gsr (Glutathione reductase), Danio rerio

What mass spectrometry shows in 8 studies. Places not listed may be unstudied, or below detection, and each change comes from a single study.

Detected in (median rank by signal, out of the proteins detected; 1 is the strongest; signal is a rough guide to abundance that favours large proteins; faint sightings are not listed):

- PAC2 cells	rank 260 of 6400 (1 study)
- ventricle	rank 1100 of 5000 (1 study)
- atrium	rank 1100 of 5300 (1 study)
- sperm	rank 1200 of 4700 (1 study)
- liver	rank 1400 of 5200 (1 study)
- larva	rank 1900 of 6000 (1 study)
- eye	rank 1500 of 2700 (1 study)
- larval trunk	rank 2600 of 5700 (1 study)

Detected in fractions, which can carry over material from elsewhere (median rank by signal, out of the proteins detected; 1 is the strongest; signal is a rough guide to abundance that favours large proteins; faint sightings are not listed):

- lens, nucleus	rank 390 of 1500 (1 study)

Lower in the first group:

- day 28 (late stationary phase) vs day 4 (early exponential phase) — zebrafish PAC2 embryonic cell line cultured cells — 1.8x (n=3)

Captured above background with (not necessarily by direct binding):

- AHA-labeled (4 mM, 48 h) vs unlabeled control — BONCAT (DBCO-agarose click) pull-downs from whole zebrafish larvae — 7.1x (n=3)

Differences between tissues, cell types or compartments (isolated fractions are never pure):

- lens nucleus vs lens cortex — lens of adult wild-type AB zebrafish — 2.1x higher (n=3)